PS 16:0_18:0

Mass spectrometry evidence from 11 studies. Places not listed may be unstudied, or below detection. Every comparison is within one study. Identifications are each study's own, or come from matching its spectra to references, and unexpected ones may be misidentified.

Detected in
1771 cells (Canis lupus familiaris): 1 study
17CM98 cells (Canis lupus familiaris): 1 study
Abram cells (Canis lupus familiaris): 1 study
Angus cells (Canis lupus familiaris): 1 study
Bliley cells (Canis lupus familiaris): 1 study
C2 cells (Canis lupus familiaris): 1 study
CML6M cells (Canis lupus familiaris): 1 study
CMT12 cells (Canis lupus familiaris): 1 study
CMT27 cells (Canis lupus familiaris): 1 study
CTAC cells (Canis lupus familiaris): 1 study
Cindy-HSA cells (Canis lupus familiaris): 1 study
DH82 cells (Canis lupus familiaris): 1 study
Gracie cells (Canis lupus familiaris): 1 study
Moresco cells (Canis lupus familiaris): 1 study
Nike cells (Canis lupus familiaris): 1 study
OS24 cells (Canis lupus familiaris): 1 study
PARKS cells (Canis lupus familiaris): 1 study
SB cells (Canis lupus familiaris): 1 study
STSA-1 cells (Canis lupus familiaris): 1 study
Tyler1 cells (Canis lupus familiaris): 1 study
Tyler2 cells (Canis lupus familiaris): 1 study
Yamane cells (Canis lupus familiaris): 1 study
tongue (Homo sapiens): 1 study
MDA-MB-231 cells (Homo sapiens): 1 study
hippocampus (Homo sapiens): 1 study
aortic valve (Homo sapiens): 1 study
blood plasma (Homo sapiens): 1 study
blood (Homo sapiens): 1 study
liver (Mus musculus): 1 study
cultured cells (Mycoplasma mycoides): 1 study
spleen (Myotis lucifugus): 1 study
spleen (Myotis lucifugus with Pseudogymnoascus destructans): 1 study
kidney (Rattus norvegicus): 1 study
lung (Rattus norvegicus): 1 study

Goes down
diabetic kidney disease vs healthy control — blood plasma of adult human donors — 1.6-fold (n=15)